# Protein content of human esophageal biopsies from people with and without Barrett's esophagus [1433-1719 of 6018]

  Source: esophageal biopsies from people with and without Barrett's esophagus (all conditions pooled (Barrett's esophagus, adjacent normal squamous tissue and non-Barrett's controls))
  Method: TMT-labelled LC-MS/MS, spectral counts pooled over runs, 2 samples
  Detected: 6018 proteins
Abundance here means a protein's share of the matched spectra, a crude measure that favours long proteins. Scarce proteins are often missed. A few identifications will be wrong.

1433. Coatomer subunit zeta-1 (COPZ1); 0.016%
1434. Calumenin (CALU); 0.016%
1435. Appetite-regulating hormone (GHRL); 0.016%
1436. FYVE and coiled-coil domain-containing protein 1 (FYCO1); 0.016%
1437. Lymphocyte antigen 6D (LY6D); 0.016%
1438. RUN and FYVE domain-containing protein 1 (RUFY1); 0.016%
1439. SAFB-like transcription modulator (SLTM); 0.016%
1440. Unconventional myosin-Ib (MYO1B); 0.016%
1441. TRIO and F-actin-binding protein (TRIOBP); 0.016%
1442. Peroxisomal acyl-coenzyme A oxidase 1 (ACOX1); 0.016%
1443. Copine-1 (CPNE1); 0.016%
1444. Beta-hexosaminidase subunit beta (HEXB); 0.016%
1445. Rab3 GTPase-activating protein non-catalytic subunit (RAB3GAP2); 0.016%
1446. Protein Niban 1 (NIBAN1); 0.016%
1447. Pinin (PNN); 0.016%
1448. Lambda-crystallin homolog (CRYL1); 0.016%
1449. CDK5 regulatory subunit-associated protein 3 (CDK5RAP3); 0.016%
1450. 28 kDa heat- and acid-stable phosphoprotein (PDAP1); 0.016%
1451. Ubiquitin-conjugating enzyme E2 L3 (UBE2L3); 0.016%
1452. Protein DEK (DEK); 0.016%
1453. Heterogeneous nuclear ribonucleoprotein D-like (HNRNPDL); 0.016%
1454. C4b-binding protein alpha chain (C4BPA); 0.016%
1455. 28S rRNA (cytosine(4447)-C(5))-methyltransferase (NOP2); 0.016%
1456. Elongin-C (ELOC); 0.016%
1457. Aldehyde dehydrogenase family 16 member A1 (ALDH16A1); 0.016%
1458. CD44 antigen (CD44); 0.016%
1459. Sepiapterin reductase (SPR); 0.016%
1460. Charged multivesicular body protein 5 (CHMP5); 0.016%
1461. Histone H2A type 1-D (H2AC7); 0.016%
1462. Dehydrogenase/reductase SDR family member 6 (BDH2); 0.016%
1463. Alpha-1B-glycoprotein (A1BG); 0.016%
1464. ATP synthase peripheral stalk subunit F6, mitochondrial (ATP5PF); 0.016%
1465. Hypoxanthine-guanine phosphoribosyltransferase (HPRT1); 0.016%
1466. Microtubule-associated serine/threonine-protein kinase 4 (MAST4); 0.015%
1467. Shootin-1 (SHTN1); 0.015%
1468. SWI/SNF complex subunit SMARCC2 (SMARCC2); 0.015%
1469. Ran GTPase-activating protein 1 (RANGAP1); 0.015%
1470. SWI/SNF-related matrix-associated actin-dependent regulator of chromatin subfamily A member 5 (SMARCA5); 0.015%
1471. Tubulin polymerization-promoting protein family member 3 (TPPP3); 0.015%
1472. Protein Hook homolog 1 (HOOK1); 0.015%
1473. cAMP-dependent protein kinase catalytic subunit alpha (PRKACA); 0.015%
1474. Pleckstrin homology domain-containing family A member 6 (PLEKHA6); 0.015%
1475. Four and a half LIM domains protein 2 (FHL2); 0.015%
1476. RNA cytosine C(5)-methyltransferase NSUN2 (NSUN2); 0.015%
1477. Pigment epithelium-derived factor (SERPINF1); 0.015%
1478. Acyl-protein thioesterase 2 (LYPLA2); 0.015%
1479. 26S proteasome non-ATPase regulatory subunit 8 (PSMD8); 0.015%
1480. NADH dehydrogenase [ubiquinone] 1 alpha subcomplex subunit 7 (NDUFA7); 0.015%
1481. NADH dehydrogenase [ubiquinone] 1 beta subcomplex subunit 9 (NDUFB9); 0.015%
1482. Small nuclear ribonucleoprotein Sm D2 (SNRPD2); 0.015%
1483. Vesicle-associated membrane protein 2 (VAMP2); 0.015%
1484. Apolipoprotein A-II (APOA2); 0.015%
1485. Cytochrome c oxidase subunit NDUFA4 (NDUFA4); 0.015%
1486. V-type proton ATPase subunit H (ATP6V1H); 0.015%
1487. Vinexin (SORBS3); 0.015%
1488. ATPase GET3 (GET3); 0.015%
1489. Mannose-1-phosphate guanylyltransferase catalytic subunit beta (GMPPB); 0.015%
1490. E3 ubiquitin-protein ligase RNF213 (RNF213); 0.015%
1491. Nucleolar and coiled-body phosphoprotein 1 (NOLC1); 0.015%
1492. DNA-directed RNA polymerase II subunit RPB1 (POLR2A); 0.015%
1493. Misshapen-like kinase 1 (MINK1); 0.015%
1494. Sorting and assembly machinery component 50 homolog (SAMM50); 0.015%
1495. Pleckstrin homology domain-containing family A member 7 (PLEKHA7); 0.015%
1496. Exocyst complex component 4 (EXOC4); 0.015%
1497. ATP-dependent 6-phosphofructokinase, muscle type (PFKM); 0.015%
1498. 3'(2'),5'-bisphosphate nucleotidase 1 (BPNT1); 0.015%
1499. Septin-8 (SEPTIN8); 0.015%
1500. Phosphoserine aminotransferase (PSAT1); 0.015%
1501. Aspartyl aminopeptidase (DNPEP); 0.015%
1502. Exocyst complex component 5 (EXOC5); 0.015%
1503. U2 small nuclear ribonucleoprotein A' (SNRPA1); 0.015%
1504. Hemoglobin subunit gamma-2 (HBG2); 0.015%
1505. Mannose-1-phosphate guanylyltransferase regulatory subunit alpha (GMPPA); 0.015%
1506. DnaJ homolog subfamily C member 11 (DNAJC11); 0.015%
1507. SH3 domain-binding glutamic acid-rich-like protein 3 (SH3BGRL3); 0.015%
1508. Eukaryotic translation initiation factor 3 subunit M (EIF3M); 0.015%
1509. NPC intracellular cholesterol transporter 2 (NPC2); 0.015%
1510. Protein NDRG2 (NDRG2); 0.015%
1511. V-type proton ATPase subunit E 1 (ATP6V1E1); 0.015%
1512. CD59 glycoprotein (CD59); 0.015%
1513. F-actin-capping protein subunit alpha-2 (CAPZA2); 0.015%
1514. Casein kinase II subunit alpha (CSNK2A1); 0.015%
1515. Kallikrein-11 (KLK11); 0.015%
1516. Inositol monophosphatase 2 (IMPA2); 0.015%
1517. NADH dehydrogenase [ubiquinone] 1 subunit C2 (NDUFC2); 0.015%
1518. Syntaxin-7 (STX7); 0.015%
1519. Talin-2 (TLN2); 0.015%
1520. Cation-independent mannose-6-phosphate receptor (IGF2R); 0.015%
1521. Brefeldin A-inhibited guanine nucleotide-exchange protein 2 (ARFGEF2); 0.015%
1522. Cytoplasmic dynein 1 light intermediate chain 2 (DYNC1LI2); 0.015%
1523. Torsin-1A-interacting protein 1 (TOR1AIP1); 0.015%
1524. OCIA domain-containing protein 1 (OCIAD1); 0.015%
1525. Zyxin (ZYX); 0.015%
1526. Mitochondrial-processing peptidase subunit alpha (PMPCA); 0.015%
1527. Alanine aminotransferase 2 (GPT2); 0.015%
1528. Peptidyl-prolyl cis-trans isomerase F, mitochondrial (PPIF); 0.015%
1529. Sorting nexin-1 (SNX1); 0.015%
1530. 2-oxoisovalerate dehydrogenase subunit alpha, mitochondrial (BCKDHA); 0.015%
1531. NADH dehydrogenase [ubiquinone] 1 beta subcomplex subunit 10 (NDUFB10); 0.015%
1532. Ubiquitin-conjugating enzyme E2 variant 2 (UBE2V2); 0.015%
1533. Farnesyl pyrophosphate synthase (FDPS); 0.015%
1534. Receptor expression-enhancing protein 5 (REEP5); 0.015%
1535. Importin-7 (IPO7); 0.015%
1536. Kinesin light chain 1 (KLC1); 0.015%
1537. Mast cell carboxypeptidase A (CPA3); 0.015%
1538. Acyl-protein thioesterase 1 (LYPLA1); 0.015%
1539. Immunoglobulin heavy constant gamma 4 (IGHG4); 0.015%
1540. Mitochondrial carnitine/acylcarnitine carrier protein (SLC25A20); 0.015%
1541. Prefoldin subunit 5 (PFDN5); 0.015%
1542. Basigin (BSG); 0.015%
1543. Nuclear ubiquitous casein and cyclin-dependent kinase substrate 1 (NUCKS1); 0.015%
1544. Serine/threonine-protein phosphatase PP1-beta catalytic subunit (PPP1CB); 0.015%
1545. Protein mono-ADP-ribosyltransferase PARP4 (PARP4); 0.014%
1546. SWI/SNF-related matrix-associated actin-dependent regulator of chromatin subfamily A member 4 (SMARCA4); 0.014%
1547. Endoplasmic reticulum transmembrane helix translocase (ATP13A1); 0.014%
1548. Nidogen-2 (NID2); 0.014%
1549. Serine/threonine-protein kinase WNK1 (WNK1); 0.014%
1550. Double-stranded RNA-specific adenosine deaminase (ADAR); 0.014%
1551. Immunoglobulin lambda constant 2 (IGLC2); 0.014%
1552. COP9 signalosome complex subunit 1 (GPS1); 0.014%
1553. D-beta-hydroxybutyrate dehydrogenase, mitochondrial (BDH1); 0.014%
1554. Large proline-rich protein BAG6 (BAG6); 0.014%
1555. ATP-binding cassette sub-family D member 3 (ABCD3); 0.014%
1556. THO complex subunit 4 (ALYREF); 0.014%
1557. Splicing factor U2AF 65 kDa subunit (U2AF2); 0.014%
1558. Transmembrane 9 superfamily member 2 (TM9SF2); 0.014%
1559. SUN domain-containing protein 1 (SUN1); 0.014%
1560. Proteasome subunit beta type-8 (PSMB8); 0.014%
1561. Transmembrane protease serine 11D (TMPRSS11D); 0.014%
1562. Large ribosomal subunit protein eL34 (RPL34); 0.014%
1563. Single-stranded DNA-binding protein, mitochondrial (SSBP1); 0.014%
1564. Very-long-chain (3R)-3-hydroxyacyl-CoA dehydratase 3 (HACD3); 0.014%
1565. Protein FAM25A (FAM25A); 0.014%
1566. Thioredoxin-related transmembrane protein 1 (TMX1); 0.014%
1567. Laminin subunit beta-3 (LAMB3); 0.014%
1568. Rabankyrin-5 (ANKFY1); 0.014%
1569. E3 ubiquitin-protein ligase CHIP (STUB1); 0.014%
1570. Stromal interaction molecule 1 (STIM1); 0.014%
1571. Tyrosine-protein phosphatase non-receptor type 11 (PTPN11); 0.014%
1572. Serine palmitoyltransferase 1 (SPTLC1); 0.014%
1573. Transcription elongation regulator 1 (TCERG1); 0.014%
1574. Cathepsin G (CTSG); 0.014%
1575. Serine/threonine-protein kinase TAO3 (TAOK3); 0.014%
1576. Drebrin (DBN1); 0.014%
1577. Asporin (ASPN); 0.014%
1578. Heterogeneous nuclear ribonucleoprotein A0 (HNRNPA0); 0.014%
1579. C-Jun-amino-terminal kinase-interacting protein 4 (SPAG9); 0.014%
1580. Polyadenylate-binding protein 4 (PABPC4); 0.014%
1581. Signal recognition particle receptor subunit beta (SRPRB); 0.014%
1582. RNA-binding protein 25 (RBM25); 0.014%
1583. Cytochrome P450 2S1 (CYP2S1); 0.014%
1584. Synapse-associated protein 1 (SYAP1); 0.014%
1585. All-trans-retinol 13,14-reductase (RETSAT); 0.014%
1586. Vacuolar protein sorting-associated protein VTA1 homolog (VTA1); 0.014%
1587. DnaJ homolog subfamily B member 11 (DNAJB11); 0.014%
1588. NADH dehydrogenase [ubiquinone] 1 beta subcomplex subunit 3 (NDUFB3); 0.014%
1589. GrpE protein homolog 1, mitochondrial (GRPEL1); 0.014%
1590. Elongin-B (ELOB); 0.014%
1591. Cytochrome c oxidase copper chaperone (COX17); 0.014%
1592. Protein bicaudal D homolog 2 (BICD2); 0.014%
1593. Cytochrome c1, heme protein, mitochondrial (CYC1); 0.014%
1594. Nuclear autoantigenic sperm protein (NASP); 0.014%
1595. PDZ and LIM domain protein 4 (PDLIM4); 0.014%
1596. Integrin alpha-1 (ITGA1); 0.014%
1597. cAMP-dependent protein kinase type I-alpha regulatory subunit (PRKAR1A); 0.014%
1598. Prostaglandin G/H synthase 1 (PTGS1); 0.014%
1599. Proteasome subunit beta type-4 (PSMB4); 0.014%
1600. Adapter SH3BGRL (SH3BGRL); 0.014%
1601. 26S proteasome non-ATPase regulatory subunit 14 (PSMD14); 0.014%
1602. Macrophage migration inhibitory factor (MIF); 0.014%
1603. Peptidyl-prolyl cis-trans isomerase FKBP1A (FKBP1A); 0.014%
1604. Aldo-keto reductase family 1 member C2 (AKR1C2); 0.014%
1605. Ran-specific GTPase-activating protein (RANBP1); 0.014%
1606. Proteasome subunit beta type-2 (PSMB2); 0.014%
1607. Nectin-4 (NECTIN4); 0.014%
1608. 26S proteasome non-ATPase regulatory subunit 7 (PSMD7); 0.014%
1609. Twinfilin-2 (TWF2); 0.014%
1610. ATP synthase F(1) complex subunit delta, mitochondrial (ATP5F1D); 0.014%
1611. Normal mucosa of esophagus-specific gene 1 protein (NMES1); 0.014%
1612. Protein SEC13 homolog (SEC13); 0.014%
1613. Nuclear transport factor 2 (NUTF2); 0.014%
1614. DnaJ homolog subfamily C member 13 (DNAJC13); 0.013%
1615. Flotillin-1 (FLOT1); 0.013%
1616. Serine/threonine-protein phosphatase 4 regulatory subunit 1 (PPP4R1); 0.013%
1617. Host cell factor 1 (HCFC1); 0.013%
1618. Proteasomal ubiquitin receptor ADRM1 (ADRM1); 0.013%
1619. Cystatin-C (CST3); 0.013%
1620. Cysteine--tRNA ligase, cytoplasmic (CARS1); 0.013%
1621. Large ribosomal subunit protein eL31 (RPL31); 0.013%
1622. FACT complex subunit SPT16 (SUPT16H); 0.013%
1623. Ras-related protein Rab-1B (RAB1B); 0.013%
1624. Receptor-type tyrosine-protein phosphatase C (PTPRC); 0.013%
1625. Serine/arginine-rich splicing factor 2 (SRSF2); 0.013%
1626. Signal recognition particle 9 kDa protein (SRP9); 0.013%
1627. Actin nucleation-promoting factor WASL (WASL); 0.013%
1628. Phosphatidylinositol-binding clathrin assembly protein (PICALM); 0.013%
1629. NEDD8-conjugating enzyme Ubc12 (UBE2M); 0.013%
1630. Tubulin alpha-1C chain (TUBA1C); 0.013%
1631. Adipogenesis regulatory factor (ADIRF); 0.013%
1632. Proteasome subunit alpha type-2 (PSMA2); 0.013%
1633. Collagen alpha-1(XV) chain (COL15A1); 0.013%
1634. Glutathione S-transferase LANCL1 (LANCL1); 0.013%
1635. Inositol monophosphatase 1 (IMPA1); 0.013%
1636. Thiol S-methyltransferase TMT1A (TMT1A); 0.013%
1637. Small proline-rich protein 2D (SPRR2D); 0.013%
1638. Heat shock protein beta-8 (HSPB8); 0.013%
1639. Synemin (SYNM); 0.013%
1640. NBAS subunit of NRZ tethering complex (NBAS); 0.013%
1641. Tyrosine-protein phosphatase non-receptor type 23 (PTPN23); 0.013%
1642. Nuclear pore complex protein Nup98-Nup96 (NUP98); 0.013%
1643. von Willebrand factor A domain-containing protein 5A (VWA5A); 0.013%
1644. Transcription elongation factor A protein 1 (TCEA1); 0.013%
1645. 5'-3' exoribonuclease 2 (XRN2); 0.013%
1646. WAS/WASL-interacting protein family member 2 (WIPF2); 0.013%
1647. Lysosomal alpha-glucosidase (GAA); 0.013%
1648. Tuftelin (TUFT1); 0.013%
1649. Kynurenine--oxoglutarate transaminase 3 (KYAT3); 0.013%
1650. RNA-binding protein 4 (RBM4); 0.013%
1651. Collagen alpha-1(XVIII) chain (COL18A1); 0.013%
1652. Adapter molecule crk (CRK); 0.013%
1653. PDZ domain-containing protein GIPC1 (GIPC1); 0.013%
1654. Cytochrome b5 (CYB5A); 0.013%
1655. Serum amyloid A-4 protein (SAA4); 0.013%
1656. HLA class I histocompatibility antigen, A alpha chain (HLA-A); 0.013%
1657. Peptidyl-prolyl cis-trans isomerase FKBP2 (FKBP2); 0.013%
1658. Activator of 90 kDa heat shock protein ATPase homolog 1 (AHSA1); 0.013%
1659. AP-2 complex subunit beta (AP2B1); 0.013%
1660. Nucleoside diphosphate kinase A (NME1); 0.013%
1661. Thioredoxin domain-containing protein 12 (TXNDC12); 0.013%
1662. Apolipoprotein D (APOD); 0.013%
1663. Density-regulated protein (DENR); 0.013%
1664. Chromodomain-helicase-DNA-binding protein 4 (CHD4); 0.013%
1665. Agrin (AGRN); 0.013%
1666. FYVE, RhoGEF and PH domain-containing protein 4 (FGD4); 0.013%
1667. Splicing factor 1 (SF1); 0.013%
1668. Transmembrane emp24 domain-containing protein 2 (TMED2); 0.013%
1669. Switch-associated protein 70 (SWAP70); 0.013%
1670. V-type proton ATPase subunit d 1 (ATP6V0D1); 0.013%
1671. Ras-related protein Rab-21 (RAB21); 0.013%
1672. N-alpha-acetyltransferase 10 (NAA10); 0.013%
1673. Ras-related protein Rab-35 (RAB35); 0.013%
1674. ADP-sugar pyrophosphatase (NUDT5); 0.013%
1675. Short/branched chain specific acyl-CoA dehydrogenase, mitochondrial (ACADSB); 0.013%
1676. Protein NipSnap homolog 2 (NIPSNAP2); 0.013%
1677. Serine/threonine-protein kinase OSR1 (OXSR1); 0.013%
1678. ATP synthase F(0) complex subunit f, mitochondrial (ATP5MF); 0.013%
1679. Serine hydrolase BPHL (BPHL); 0.013%
1680. NADH dehydrogenase [ubiquinone] iron-sulfur protein 6, mitochondrial (NDUFS6); 0.013%
1681. Syntenin-2 (SDCBP2); 0.013%
1682. Protein FAM136A (FAM136A); 0.013%
1683. Signal recognition particle 14 kDa protein (SRP14); 0.013%
1684. Geranylgeranyl transferase type-2 subunit alpha (RABGGTA); 0.013%
1685. Oxaloacetate tautomerase FAHD2A, mitochondrial (FAHD2A); 0.013%
1686. Copper transport protein ATOX1 (ATOX1); 0.013%
1687. NADH dehydrogenase [ubiquinone] 1 beta subcomplex subunit 4 (NDUFB4); 0.013%
1688. Dystonin (DST); 0.012%
1689. Nucleolar transcription factor 1 (UBTF); 0.012%
1690. Laminin subunit gamma-2 (LAMC2); 0.012%
1691. Spliceosome associated factor 3, U4/U6 recycling protein (SART3); 0.012%
1692. Dedicator of cytokinesis protein 9 (DOCK9); 0.012%
1693. Isocitrate dehydrogenase [NAD] subunit beta, mitochondrial (IDH3B); 0.012%
1694. Liprin-beta-2 (PPFIBP2); 0.012%
1695. Sorting nexin-5 (SNX5); 0.012%
1696. Peroxisomal acyl-coenzyme A oxidase 3 (ACOX3); 0.012%
1697. Exocyst complex component 3 (EXOC3); 0.012%
1698. Striatin (STRN); 0.012%
1699. Mitochondrial amidoxime reducing component 2 (MTARC2); 0.012%
1700. Protein-tyrosine kinase 6 (PTK6); 0.012%
1701. Fermitin family homolog 2 (FERMT2); 0.012%
1702. Laminin subunit alpha-4 (LAMA4); 0.012%
1703. Alpha-2-macroglobulin receptor-associated protein (LRPAP1); 0.012%
1704. Melanoma inhibitory activity protein 2 (MIA2); 0.012%
1705. Deoxyribose-phosphate aldolase (DERA); 0.012%
1706. Paraspeckle component 1 (PSPC1); 0.012%
1707. Fibroblast growth factor-binding protein 1 (FGFBP1); 0.012%
1708. Charged multivesicular body protein 2a (CHMP2A); 0.012%
1709. Vacuolar protein-sorting-associated protein 36 (VPS36); 0.012%
1710. Peroxisomal bifunctional enzyme (EHHADH); 0.012%
1711. Histone H2A.Z (H2AZ1); 0.012%
1712. Protein NipSnap homolog 1 (NIPSNAP1); 0.012%
1713. Kallikrein-6 (KLK6); 0.012%
1714. Vacuolar protein-sorting-associated protein 25 (VPS25); 0.012%
1715. Glycogenin-1 (GYG1); 0.012%
1716. Phospholipid hydroperoxide glutathione peroxidase GPX4 (GPX4); 0.012%
1717. Haloacid dehalogenase-like hydrolase domain-containing protein 3 (HDHD3); 0.012%
1718. Ubiquilin-2 (UBQLN2); 0.012%
1719. Serine protease inhibitor Kazal-type 1 (SPINK1); 0.012%